## I79_002999, Nucleolar protein 58, Cricetulus griseus

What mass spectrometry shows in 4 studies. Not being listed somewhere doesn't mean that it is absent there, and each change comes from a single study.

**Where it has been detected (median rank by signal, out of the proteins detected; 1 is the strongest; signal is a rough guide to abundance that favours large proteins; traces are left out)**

  CHO-K1GS cells	#430 of 4700 (1 study)
  CHO-K1 cells	#760 of 4400 (3 studies, 380 to 1000)

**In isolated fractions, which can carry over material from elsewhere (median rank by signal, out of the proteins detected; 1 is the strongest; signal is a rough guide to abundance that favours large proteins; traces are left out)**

  CHO cells, subcellular fractions pooled	#880 of 4600 (1 study)